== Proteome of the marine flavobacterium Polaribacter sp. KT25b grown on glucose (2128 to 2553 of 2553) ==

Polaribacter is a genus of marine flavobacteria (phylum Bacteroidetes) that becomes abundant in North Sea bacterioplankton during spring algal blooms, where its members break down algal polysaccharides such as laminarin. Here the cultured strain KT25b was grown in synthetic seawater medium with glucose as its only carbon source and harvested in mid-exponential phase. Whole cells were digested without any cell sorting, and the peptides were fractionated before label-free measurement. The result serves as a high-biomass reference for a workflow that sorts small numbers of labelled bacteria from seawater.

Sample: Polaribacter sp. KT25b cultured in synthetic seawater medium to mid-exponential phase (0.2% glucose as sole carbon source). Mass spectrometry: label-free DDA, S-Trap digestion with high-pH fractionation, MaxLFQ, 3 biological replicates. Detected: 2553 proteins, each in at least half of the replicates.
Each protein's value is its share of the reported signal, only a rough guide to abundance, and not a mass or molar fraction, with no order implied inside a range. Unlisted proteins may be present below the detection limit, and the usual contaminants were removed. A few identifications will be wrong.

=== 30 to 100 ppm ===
* rpmF 50S ribosomal protein L32
* SAMN05216503_0182 DNA-binding transcriptional regulator, MerR family
* SAMN05216503_0420 DNA polymerase-3 subunit epsilon
* SAMN05216503_0481 ASPIC and UnbV
* SAMN05216503_0498 Uncharacterized sulfatase
* SAMN05216503_0519 Uncharacterized sulfatase
* SAMN05216503_1089 Glyco_trans_2-like domain-containing protein
* SAMN05216503_1184 B12 binding domain-containing protein
* SAMN05216503_1366 Uncharacterized protein
* SAMN05216503_3052 Rhodanese-related sulfurtransferase
* SAMN05216503_3170 Uncharacterized protein
* SAMN05216503_3341 Uncharacterized protein

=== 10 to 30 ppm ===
* aat Leucyl/phenylalanyl-tRNA--protein transferase
* acpP Acyl carrier protein
* cobS Adenosylcobinamide-GDP ribazoletransferase
* ctaB Protoheme IX farnesyltransferase
* fdhD Sulfur carrier protein FdhD
* grpE Protein GrpE
* lspA Lipoprotein signal peptidase
* recO DNA repair protein RecO
* ribA GTP cyclohydrolase-2
* rnhB Ribonuclease HII
* rnpA Ribonuclease P protein component
* SAMN05216503_0001 Alpha-glucosidase
* SAMN05216503_0003 Pectinesterase
* SAMN05216503_0004 Glycosyl hydrolases family 43
* SAMN05216503_0006 Uncharacterized protein
* SAMN05216503_0007 Glycosyl hydrolases family 43
* SAMN05216503_0009 Arylsulfatase A
* SAMN05216503_0014 Alpha-L-arabinofuranosidase
* SAMN05216503_0018 Uncharacterized protein, contains GBA2_N and DUF608 domains
* SAMN05216503_0020 Uncharacterized protein
* SAMN05216503_0030 Alpha-L-fucosidase 2
* SAMN05216503_0032 Uncharacterized protein
* SAMN05216503_0046 L-rhamnulose 1-phosphate aldolase
* SAMN05216503_0057 Uncharacterized protein
* SAMN05216503_0065 Uncharacterized protein
* SAMN05216503_0069 Uncharacterized protein
* SAMN05216503_0074 Tetratricopeptide repeat-containing protein
* SAMN05216503_0077 Chloride channel protein, CIC family
* SAMN05216503_0080 Outer membrane receptor proteins, mostly Fe transport
* SAMN05216503_0087 Endonuclease/Exonuclease/phosphatase family protein
* SAMN05216503_0091 Nitrite reductase (NADH) large subunit
* SAMN05216503_0095 Nitrogen regulation protein B
* SAMN05216503_0099 Rubredoxin
* SAMN05216503_0125 Sterol desaturase/sphingolipid hydroxylase, fatty acid hydroxylase superfamily
* SAMN05216503_0126 Metallophos domain-containing protein
* SAMN05216503_0127 Thioredoxin 1
* SAMN05216503_0148 Uncharacterized protein
* SAMN05216503_0151 Sodium/proton antiporter, CPA1 family
* SAMN05216503_0171 GxxExxY protein
* SAMN05216503_0176 Phenylalanine-4-hydroxylase
* SAMN05216503_0189 Predicted Fe2+/Mn2+ transporter, VIT1/CCC1 family
* SAMN05216503_0202 VTC domain-containing protein
* SAMN05216503_0223 Molybdopterin or thiamine biosynthesis adenylyltransferase
* SAMN05216503_0240 Site-specific recombinase XerD
* SAMN05216503_0258 Outer membrane protein beta-barrel domain-containing protein
* SAMN05216503_0265 IstB-like ATP binding protein
* SAMN05216503_0308 Protein-export membrane protein SecG
* SAMN05216503_0326 Tetratricopeptide repeat-containing protein
* SAMN05216503_0336 Uncharacterized protein
* SAMN05216503_0337 Uncharacterized protein
* SAMN05216503_0338 Uncharacterized protein
* SAMN05216503_0339 Uncharacterized protein
* SAMN05216503_0344 Thioredoxin reductase (NADPH)
* SAMN05216503_0350 Amino acid:proton symporter, ABT family
* SAMN05216503_0355 LruC domain-containing protein
* SAMN05216503_0376 Heme-degrading monooxygenase HmoA
* SAMN05216503_0384 Outer membrane receptor proteins, mostly Fe transport
* SAMN05216503_0386 Transcriptional regulator, GntR family
* SAMN05216503_0398 TatD DNase family protein
* SAMN05216503_0404 Transcriptional regulator, AsnC family
* SAMN05216503_0405 Methionine-gamma-lyase
* SAMN05216503_0408 Ribosomal protein S18 acetylase RimI
* SAMN05216503_0432 Two component transcriptional regulator, LuxR family
* SAMN05216503_0433 Histidine kinase-, DNA gyrase B-, and HSP90-like ATPase
* SAMN05216503_0436 Two-component system, NtrC family, response regulator HydG
* SAMN05216503_0438 ApaG protein
* SAMN05216503_0439 Uncharacterized protein
* SAMN05216503_0441 Transport and Golgi organisation 2
* SAMN05216503_0480 PhoD-like phosphatase
* SAMN05216503_0482 MFS transporter, sugar porter (SP) family
* SAMN05216503_0497 N-acetylglucosamine-6-sulfatase
* SAMN05216503_0499 Uncharacterized protein
* SAMN05216503_0500 Uncharacterized protein
* SAMN05216503_0503 Arylsulfatase A
* SAMN05216503_0504 SASA domain-containing protein
* SAMN05216503_0509 Beta-galactosidase
* SAMN05216503_0521 Beta-galactosidase
* SAMN05216503_0531 Starch-binding associating with outer membrane
* SAMN05216503_0534 D-galactarolactone cycloisomerase
* SAMN05216503_0535 Succinate-semialdehyde dehydrogenase / glutarate-semialdehyde dehydrogenase
* SAMN05216503_0541 Saccharopine dehydrogenase, NADP-dependent
* SAMN05216503_0544 Dehydrogenase (Flavoprotein)
* SAMN05216503_0545 Gas vesicle protein
* SAMN05216503_0572 Uncharacterized protein
* SAMN05216503_0577 Heme chaperone HemW
* SAMN05216503_0579 Magnesium transporter
* SAMN05216503_0586 Uncharacterized protein
* SAMN05216503_0611 Four helix bundle protein
* SAMN05216503_0625 Glycosyltransferase involved in cell wall bisynthesis
* SAMN05216503_0631 DUF1801 domain-containing protein
* SAMN05216503_0632 Transglutaminase-like superfamily protein
* SAMN05216503_0637 Transcriptional regulator of competence genes, TfoX/Sxy family
* SAMN05216503_0665 Hemolysin activation/secretion protein
* SAMN05216503_0726 DNA helicase
* SAMN05216503_0729 Uncharacterized protein
* SAMN05216503_0770 L-serine dehydratase
* SAMN05216503_0774 Uncharacterized protein
* SAMN05216503_0775 Uncharacterized protein
* SAMN05216503_0778 Arylsulfatase A
* SAMN05216503_0791 REP element-mobilizing transposase RayT
* SAMN05216503_0799 BirA family transcriptional regulator, biotin operon repressor / biotin-[acetyl-CoA-carboxylase] ligase
* SAMN05216503_0808 von Willebrand factor type A domain-containing protein
* SAMN05216503_0810 AraC-type DNA-binding protein
* SAMN05216503_0816 Glycosyltransferase WbsX
* SAMN05216503_0825 Uncharacterized conserved protein YdeI, YjbR/CyaY-like superfamily, DUF1801 family
* SAMN05216503_0831 Uncharacterized protein
* SAMN05216503_0832 Uncharacterized protein
* SAMN05216503_0833 Uncharacterized protein
* SAMN05216503_0837 Short-chain dehydrogenase
* SAMN05216503_0847 Por secretion system C-terminal sorting domain-containing protein
* SAMN05216503_0865 Outer membrane protein OmpA
* SAMN05216503_0871 Cna protein B-type domain-containing protein
* SAMN05216503_0876 Protoporphyrinogen IX oxidase
* SAMN05216503_0890 Helicase conserved C-terminal domain-containing protein
* SAMN05216503_0893 FR47-like protein
* SAMN05216503_0898 Uncharacterized protein
* SAMN05216503_0904 Transcriptional regulator, PadR family
* SAMN05216503_0915 Malate synthase
* SAMN05216503_0921 mRNA interferase
* SAMN05216503_0933 Glutaredoxin
* SAMN05216503_0934 DNA-binding transcriptional regulator, MarR family
* SAMN05216503_0935 Uncharacterized protein
* SAMN05216503_0939 Uncharacterized protein
* SAMN05216503_0946 RNA polymerase sigma-70 factor, ECF subfamily
* SAMN05216503_0947 FecR family protein
* SAMN05216503_0948 Outer membrane receptor proteins, mostly Fe transport
* SAMN05216503_0952 Predicted Zn-dependent peptidase
* SAMN05216503_0959 Uncharacterized protein, YigZ family
* SAMN05216503_0960 Acyl-CoA thioester hydrolase
* SAMN05216503_0973 Uncharacterized protein
* SAMN05216503_0987 Uncharacterized protein
* SAMN05216503_0988 Small conductance mechanosensitive channel
* SAMN05216503_1043 MJ0570-related uncharacterized domain-containing protein
* SAMN05216503_1052 RNA polymerase sigma-70 factor, ECF subfamily
* SAMN05216503_1061 Uncharacterized protein
* SAMN05216503_1063 N-terminal double-transmembrane domain-containing protein
* SAMN05216503_1065 Uncharacterized protein
* SAMN05216503_1086 Two-component system, OmpR family, phosphate regulon sensor histidine kinase PhoR
* SAMN05216503_1090 Type I restriction enzyme R protein N terminus (HSDR_N)
* SAMN05216503_1093 Uncharacterized protein
* SAMN05216503_1107 RNA polymerase sigma-70 factor, ECF subfamily
* SAMN05216503_1113 Uncharacterized protein
* SAMN05216503_1114 Uncharacterized protein
* SAMN05216503_1115 NUDIX domain-containing protein
* SAMN05216503_1133 Uncharacterized protein
* SAMN05216503_1143 Multidrug resistance protein, MATE family
* SAMN05216503_1149 Iron complex transport system ATP-binding protein
* SAMN05216503_1165 Uncharacterized protein
* SAMN05216503_1209 Histidine kinase
* SAMN05216503_1211 2TM domain-containing protein
* SAMN05216503_1221 Uncharacterized protein
* SAMN05216503_1234 Beta-glucosidase
* SAMN05216503_1261 Membrane protein TerC, possibly involved in tellurium resistance
* SAMN05216503_1280 Diacylglycerol kinase (ATP)
* SAMN05216503_1283 Hydroxymethylglutaryl-CoA lyase
* SAMN05216503_1304 Metallophos domain-containing protein
* SAMN05216503_1309 RNA polymerase, sigma subunit, ECF family
* SAMN05216503_1317 DNA-binding response regulator, NarL/FixJ family, contains REC and HTH domains
* SAMN05216503_1371 Thiosulfate/3-mercaptopyruvate sulfurtransferase
* SAMN05216503_1375 Predicted thiol-disulfide oxidoreductase YuxK, DCC family
* SAMN05216503_1381 Uncharacterized protein
* SAMN05216503_1383 Putative efflux protein, MATE family
* SAMN05216503_1402 Uncharacterized protein
* SAMN05216503_1405 Uncharacterized protein
* SAMN05216503_1409 Por secretion system C-terminal sorting domain-containing protein
* SAMN05216503_1414 Uncharacterized protein
* SAMN05216503_1422 Transcriptional regulator, TetR family
* SAMN05216503_1434 Transcriptional regulator, LytTR family
* SAMN05216503_1454 cAMP-binding domain of CRP or a regulatory subunit of cAMP-dependent protein kinases
* SAMN05216503_1462 Papain-like cysteine protease AvrRpt2
* SAMN05216503_1470 N-acetyltransferase domain-containing protein
* SAMN05216503_1474 Ribonuclease BN, tRNA processing enzyme
* SAMN05216503_1475 Erythromycin esterase
* SAMN05216503_1486 DNA-binding transcriptional regulator, LysR family
* SAMN05216503_1490 Uncharacterized protein
* SAMN05216503_1493 Pimeloyl-ACP methyl ester carboxylesterase
* SAMN05216503_1500 cAMP-binding domain of CRP or a regulatory subunit of cAMP-dependent protein kinases
* SAMN05216503_1526 Uncharacterized protein
* SAMN05216503_1534 Por secretion system C-terminal sorting domain-containing protein
* SAMN05216503_1543 L-ascorbate metabolism protein UlaG, beta-lactamase superfamily
* SAMN05216503_1553 5'-nucleotidase
* SAMN05216503_1554 AraC-type DNA-binding protein
* SAMN05216503_1556 Uncharacterized protein
* SAMN05216503_1557 Uncharacterized protein
* SAMN05216503_1566 Uncharacterized protein
* SAMN05216503_1582 PepSY-associated TM region
* SAMN05216503_1586 cAMP-binding domain of CRP or a regulatory subunit of cAMP-dependent protein kinases
* SAMN05216503_1589 Uncharacterized protein
* SAMN05216503_1597 Predicted phospholipase, patatin/cPLA2 family
* SAMN05216503_1605 Uncharacterized protein
* SAMN05216503_1608 Chagasin family peptidase inhibitor I42
* SAMN05216503_1610 FHA domain-containing protein
* SAMN05216503_1614 Non-specific serine/threonine protein kinase
* SAMN05216503_1616 Non-specific serine/threonine protein kinase
* SAMN05216503_1624 Transcriptional regulator, TetR family
* SAMN05216503_1646 Tetratricopeptide repeat-containing protein
* SAMN05216503_1651 Uncharacterized protein
* SAMN05216503_1654 Translation initiation factor 1
* SAMN05216503_1663 cAMP-binding domain of CRP or a regulatory subunit of cAMP-dependent protein kinases
* SAMN05216503_1706 Uncharacterized conserved protein
* SAMN05216503_1711 Putative zinc-or iron-chelating domain-containing protein
* SAMN05216503_1713 7,8-dihydropterin-6-yl-methyl-4-(Beta-D-ribofuranosyl)aminobenzene 5'-phosphate synthase
* SAMN05216503_1716 Predicted Fe-Mo cluster-binding protein, NifX family
* SAMN05216503_1718 UPF0251 protein SAMN05216503_1718
* SAMN05216503_1724 CarboxypepD_reg-like domain-containing protein
* SAMN05216503_1732 RNA polymerase sigma factor
* SAMN05216503_1738 Voltage-gated potassium channel
* SAMN05216503_1747 Sulfate permease, MFS superfamily
* SAMN05216503_1750 DUF4268 domain-containing protein
* SAMN05216503_1806 Por secretion system C-terminal sorting domain-containing protein
* SAMN05216503_1809 Uncharacterized protein
* SAMN05216503_1817 Uncharacterized conserved protein, contains FIST_N domain
* SAMN05216503_1818 Haem-NO-binding
* SAMN05216503_1820 Uncharacterized protein
* SAMN05216503_1839 Uncharacterized protein
* SAMN05216503_1854 Acetyltransferase (GNAT) domain-containing protein
* SAMN05216503_1880 Response regulator receiver domain-containing protein
* SAMN05216503_1895 O-succinylbenzoic acid--CoA ligase
* SAMN05216503_1902 Uncharacterized protein
* SAMN05216503_1907 LPS assembly outer membrane protein LptD (Organic solvent tolerance protein OstA)
* SAMN05216503_1916 Glycosyl-hydrolase 97 C-terminal, oligomerisation
* SAMN05216503_1921 Glycosidase
* SAMN05216503_1923 Beta-phosphoglucomutase
* SAMN05216503_1933 Smr domain-containing protein
* SAMN05216503_1942 Uncharacterized protein
* SAMN05216503_1957 Site-specific recombinase XerD
* SAMN05216503_1975 Helix-turn-helix
* SAMN05216503_1976 Abasic site processing protein
* SAMN05216503_1983 Cation efflux family protein
* SAMN05216503_1985 Uncharacterized protein
* SAMN05216503_2001 Helix-turn-helix
* SAMN05216503_2009 Uncharacterized protein
* SAMN05216503_2017 Uncharacterized protein
* SAMN05216503_2019 Uncharacterized protein
* SAMN05216503_2022 Uncharacterized protein
* SAMN05216503_2023 Uncharacterized protein
* SAMN05216503_2025 Uncharacterized protein
* SAMN05216503_2037 Peptidyl-prolyl cis-trans isomerase
* SAMN05216503_2054 Uncharacterized protein
* SAMN05216503_2082 Dolichyl-phosphate-mannose-protein mannosyltransferase
* SAMN05216503_2095 Uncharacterized protein
* SAMN05216503_2137 Beta-mannosidase
* SAMN05216503_2141 Por secretion system C-terminal sorting domain-containing protein
* SAMN05216503_2150 Uncharacterized conserved protein
* SAMN05216503_2194 Acyl carrier protein phosphodiesterase
* SAMN05216503_2197 23S rRNA pseudouridine1911/1915/1917 synthase
* SAMN05216503_2227 DNA sulfur modification protein DndE
* SAMN05216503_2254 Histidine ammonia-lyase
* SAMN05216503_2265 Histidine kinase
* SAMN05216503_2269 Arsenate reductase
* SAMN05216503_2276 Uncharacterized protein
* SAMN05216503_2295 Uncharacterized protein
* SAMN05216503_2325 Uncharacterized protein
* SAMN05216503_2344 AraC-type DNA-binding protein
* SAMN05216503_2346 Uncharacterized protein
* SAMN05216503_2352 Acyltransferase
* SAMN05216503_2367 Mechanosensitive ion channel
* SAMN05216503_2378 DnaJ domain-containing protein
* SAMN05216503_2388 Por secretion system C-terminal sorting domain-containing protein
* SAMN05216503_2392 Arylsulfatase A
* SAMN05216503_2405 Arylsulfatase
* SAMN05216503_2412 Hypothetical glycosyl hydrolase family 15
* SAMN05216503_2418 NADH-FMN oxidoreductase RutF, flavin reductase (DIM6/NTAB) family
* SAMN05216503_2421 cAMP-binding domain of CRP or a regulatory subunit of cAMP-dependent protein kinases
* SAMN05216503_2426 Uncharacterized protein
* SAMN05216503_2437 Oleate hydratase
* SAMN05216503_2440 Uncharacterized protein
* SAMN05216503_2450 Uncharacterized protein
* SAMN05216503_2455 Ligand-binding SRPBCC domain-containing protein
* SAMN05216503_2459 Diacylglycerol O-acyltransferase
* SAMN05216503_2516 Four helix bundle protein
* SAMN05216503_2523 Ammonium transporter
* SAMN05216503_2530 Anhydro-N-acetylmuramic acid kinase
* SAMN05216503_2560 Uncharacterized protein
* SAMN05216503_2575 2-polyprenyl-6-methoxyphenol hydroxylase
* SAMN05216503_2588 Thioredoxin-like
* SAMN05216503_2592 Uncharacterized protein
* SAMN05216503_2614 Uncharacterized protein
* SAMN05216503_2624 Hemolysin, contains CBS domains
* SAMN05216503_2632 DNA-binding transcriptional regulator, Lrp family
* SAMN05216503_2633 Uncharacterized protein
* SAMN05216503_2635 4-hydroxybenzoate polyprenyltransferase
* SAMN05216503_2640 Platelet-activating factor acetylhydrolase, isoform II
* SAMN05216503_2641 Thiamine diphosphokinase
* SAMN05216503_2659 Uncharacterized protein
* SAMN05216503_2664 Uncharacterized protein
* SAMN05216503_2671 Predicted transcriptional regulator
* SAMN05216503_2705 Uncharacterized protein
* SAMN05216503_2738 Phosphate:Na+ symporter
* SAMN05216503_2764 Uncharacterized protein
* SAMN05216503_2767 Cytochrome c oxidase subunit 3
* SAMN05216503_2788 Rhodanese-related sulfurtransferase
* SAMN05216503_2791 LruC domain-containing protein
* SAMN05216503_2803 Uncharacterized protein
* SAMN05216503_2804 Arylsulfotransferase (ASST)
* SAMN05216503_2810 Pyridine nucleotide-disulphide oxidoreductase
* SAMN05216503_2813 Glycosyltransferase involved in cell wall bisynthesis
* SAMN05216503_2829 Uncharacterized protein
* SAMN05216503_2833 Response regulator receiver domain-containing protein
* SAMN05216503_2837 CBS domain-containing protein
* SAMN05216503_2872 Ferrous iron transport protein B
* SAMN05216503_2877 Thioredox_DsbH domain-containing protein
* SAMN05216503_2885 Sporulation related domain-containing protein
* SAMN05216503_2902 O-antigen ligase
* SAMN05216503_2903 Uncharacterized protein
* SAMN05216503_2920 Two component transcriptional regulator, LytTR family
* SAMN05216503_2927 Outer membrane protein TolC
* SAMN05216503_2930 ABC-2 type transport system permease protein
* SAMN05216503_2936 Transcriptional regulator, TetR family
* SAMN05216503_2967 1-acyl-sn-glycerol-3-phosphate acyltransferase
* SAMN05216503_2974 3-oxoacid CoA-transferase subunit B
* SAMN05216503_2982 Two component transcriptional regulator, LytTR family
* SAMN05216503_2993 Threonine/homoserine/homoserine lactone efflux protein
* SAMN05216503_2997 Penicillin-insensitive transglycosylase
* SAMN05216503_3003 Uncharacterized protein
* SAMN05216503_3018 Histidine triad (HIT) family protein
* SAMN05216503_3024 CarboxypepD_reg-like domain-containing protein
* SAMN05216503_3028 Para-aminobenzoate synthetase component 1
* SAMN05216503_3043 Uncharacterized protein
* SAMN05216503_3045 Nicotinamide-nucleotide adenylyltransferase, NadR type
* SAMN05216503_3054 Sulfate permease, SulP family
* SAMN05216503_3074 TonB-dependent Receptor Plug Domain
* SAMN05216503_3078 Adenine DNA glycosylase
* SAMN05216503_3083 Adenylyltransferase and sulfurtransferase
* SAMN05216503_3086 Putative endonuclease
* SAMN05216503_3107 Uncharacterized protein
* SAMN05216503_3109 Uncharacterized protein
* SAMN05216503_3116 Uncharacterized protein
* SAMN05216503_3130 Predicted amidohydrolase
* SAMN05216503_3143 Homogentisate 1,2-dioxygenase
* SAMN05216503_3149 Uncharacterized protein
* SAMN05216503_3195 UDP-2-acetamido-3-amino-2,3-dideoxy-glucuronate N-acetyltransferase
* SAMN05216503_3199 UPF0056 membrane protein
* SAMN05216503_3200 Uncharacterized protein
* SAMN05216503_3202
* SAMN05216503_3218 Glucose/galactose transporter
* SAMN05216503_3224 Histidine kinase
* SAMN05216503_3238 AraC-type DNA-binding protein
* SAMN05216503_3239 Uncharacterized protein
* SAMN05216503_3240 Glycine/D-amino acid oxidase
* SAMN05216503_3246 Uncharacterized protein
* SAMN05216503_3264 Putative DNA-binding domain-containing protein
* SAMN05216503_3265 TPM_phosphatase domain-containing protein
* SAMN05216503_3267 Uncharacterized conserved protein, DUF1501 family
* SAMN05216503_3269 Peptidyl-prolyl cis-trans isomerase
* SAMN05216503_3272 Uncharacterized protein
* SAMN05216503_3281 Nucleoside-diphosphate-sugar epimerase
* SAMN05216503_3282 DUF4296 domain-containing protein
* SAMN05216503_3288 CubicO group peptidase, beta-lactamase class C family
* SAMN05216503_3293 Uncharacterized protein
* SAMN05216503_3315 Transmembrane secretion effector
* SAMN05216503_3331 Lipid kinase, YegS/Rv2252/BmrU family
* SAMN05216503_3337 Transcriptional regulator, LytTR family
* SAMN05216503_3342 Uncharacterized protein
* SAMN05216503_3354 RNA polymerase sigma-70 factor, ECF subfamily
* SAMN05216503_3358 D-alanyl-D-alanine carboxypeptidase / D-alanyl-D-alanine-endopeptidase (Penicillin-binding protein 4)
* SAMN05216503_3384 CubicO group peptidase, beta-lactamase class C family
* SAMN05216503_3396 Transcriptional regulator, AraC family
* SAMN05216503_3405 Uncharacterized protein
* SAMN05216503_3406 Polyisoprenoid-binding protein YceI
* SAMN05216503_3407 Transcriptional regulatory protein, C terminal
* SAMN05216503_3408 Uncharacterized protein
* SAMN05216503_3411 Nitric oxide reductase, NorZ apoprotein
* SAMN05216503_3415 Pimeloyl-ACP methyl ester carboxylesterase
* SAMN05216503_3454 Uncharacterized protein
* SAMN05216503_3456 UPF0102 protein SAMN05216503_3456
* SAMN05216503_3459 Uncharacterized protein
* SAMN05216503_3460 Membrane protein required for colicin V production
* SAMN05216503_3464 Nucleotide-binding universal stress protein, UspA family
* SAMN05216503_3474 Molybdenum cofactor sulfurylase
* SAMN05216503_3475 Hydroxyisourate hydrolase
* SAMN05216503_3503 Uncharacterized protein
* SAMN05216503_3523 Uncharacterized protein
* SAMN05216503_3528 Arylsulfatase A
* SAMN05216503_3529 Fibronectin type 3 domain-containing protein
* SAMN05216503_3537 Por secretion system C-terminal sorting domain-containing protein
* trmD tRNA (guanine-N(1)-)-methyltransferase
* xerC Tyrosine recombinase XerC

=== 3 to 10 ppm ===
* SAMN05216503_0043 MFS transporter, FHS family, L-fucose permease
* SAMN05216503_0079 Transcriptional regulator, LacI family
* SAMN05216503_0098 Ferredoxin-nitrate reductase
* SAMN05216503_0145 Uncharacterized protein
* SAMN05216503_0154 Phospholipid N-methyltransferase
* SAMN05216503_0252 Cysteine dioxygenase
* SAMN05216503_0764 Por secretion system C-terminal sorting domain-containing protein
* SAMN05216503_0858 Uncharacterized membrane protein
* SAMN05216503_0874 Na+/proline symporter
* SAMN05216503_0927 Uncharacterized protein
* SAMN05216503_1237 Glycoside/pentoside/hexuronide:cation symporter, GPH family
* SAMN05216503_1238 Exo-beta-1,3-glucanase, GH17 family
* SAMN05216503_1299 Uncharacterized protein
* SAMN05216503_1406 RNA polymerase sigma factor, sigma-70 family
* SAMN05216503_1451 Acyl-ACP thioesterase
* SAMN05216503_1453 Stearoyl-CoA desaturase (Delta-9 desaturase)
* SAMN05216503_1461 2'-5' RNA ligase
* SAMN05216503_1594 Uncharacterized protein
* SAMN05216503_1721 Transglutaminase-like enzyme, putative cysteine protease
* SAMN05216503_1757 Uncharacterized protein
* SAMN05216503_2007 Uncharacterized protein
* SAMN05216503_2115 Uncharacterized protein
* SAMN05216503_2787 Calcineurin-like phosphoesterase superfamily domain-containing protein
* SAMN05216503_2932 ABC-2 type transport system ATP-binding protein
* SAMN05216503_2942 Glyoxylase, beta-lactamase superfamily II
* SAMN05216503_2945 Iron complex outermembrane recepter protein
* SAMN05216503_2949 Thioredoxin
* SAMN05216503_2958 Calcineurin-like phosphoesterase superfamily domain-containing protein
* SAMN05216503_3126 Uncharacterized protein
* SAMN05216503_3223 Uncharacterized protein
* SAMN05216503_3232 Regulatory protein RecX
* SAMN05216503_3423 Uncharacterized protein
* SAMN05216503_3458 NADP-dependent 3-hydroxy acid dehydrogenase YdfG
* SAMN05216503_3545 Glycosyl-hydrolase 97 N-terminal
* trmH tRNA (guanosine(18)-2'-O)-methyltransferase

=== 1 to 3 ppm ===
* SAMN05216503_2926 RND family efflux transporter, MFP subunit